# AXL proximity partners in GAS6-stimulated human LN229 glioblastoma cells by BioID

AXL is a receptor tyrosine kinase of the TAM family, and binding of its ligand GAS6 activates it. LN229 glioblastoma cells, which express AXL endogenously, were made to express an AXL–BirA biotin ligase fusion so that nearby proteins were biotinylated and purified on streptavidin. Cells expressing BirA alone served as the background control, and all cells were stimulated with GAS6.

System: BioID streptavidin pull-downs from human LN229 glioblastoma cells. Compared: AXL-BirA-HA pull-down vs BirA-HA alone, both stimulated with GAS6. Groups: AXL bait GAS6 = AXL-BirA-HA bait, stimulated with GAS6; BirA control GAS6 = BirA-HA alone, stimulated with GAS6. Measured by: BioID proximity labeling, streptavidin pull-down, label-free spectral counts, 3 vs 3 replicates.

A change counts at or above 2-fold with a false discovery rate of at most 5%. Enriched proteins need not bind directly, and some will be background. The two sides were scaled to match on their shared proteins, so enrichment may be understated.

Of 307 proteins compared, 37 were enriched.

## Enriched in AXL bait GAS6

| gene | factor | consistent replicates |
| --- | --- | --- |
| TNS3 | 41-fold | 3/3 |
| RAI14 | 32-fold | 3/3 |
| SLC3A2 | 31-fold | 3/3 |
| UTRN | 26-fold | 3/3 |
| NIBAN2 | 23-fold | 3/3 |
| PDLIM4 | 16-fold | 3/3 |
| EHBP1 | 14-fold | 3/3 |
| STAT1 | 10-fold | 3/3 |
| ESYT1 | 9.5-fold | 3/3 |
| SEPTIN9 | 9.1-fold | 3/3 |
| AKAP12 | 8.8-fold | 3/3 |
| SCRIB | 8.1-fold | 3/3 |
| CD2AP | 8.1-fold | 3/3 |
| TLN1 | 7.3-fold | 3/3 |
| AHNAK | 3.8-fold | 3/3 |
| TAGLN2 | 3.8-fold | 3/3 |

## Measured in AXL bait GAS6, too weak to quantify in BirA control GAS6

| gene | replicates detected |
| --- | --- |
| AXL | 3/3 |
| EPB41L2 | 3/3 |
| CSPG4 | 3/3 |
| ERBIN | 3/3 |
| DSG2 | 3/3 |
| SNX1 | 3/3 |
| HSP90AB1 | 3/3 |
| ZC3HAV1 | 3/3 |
| ROBO1 | 3/3 |
| CEMIP2 | 3/3 |
| INPPL1 | 3/3 |
| EPS15L1 | 3/3 |
| NCK2 | 3/3 |
| YKT6 | 3/3 |
| SLC4A7 | 3/3 |
| AFDN | 3/3 |
| CTNND1 | 3/3 |
| ADD3 | 3/3 |
| SH3KBP1 | 3/3 |
| KANK2 | 3/3 |
| FERMT2 | 3/3 |

Besides focal adhesion and cortical proteins such as tensin-3, talin-1 and utrophin, the enriched set includes several signalling and endocytic adaptors: NCK2, SH3KBP1, INPPL1 (SHIP2), EPS15L1 and sorting nexin-1. These are typical partners of an activated receptor tyrosine kinase. The AXL row largely reflects the overexpressed bait fusion.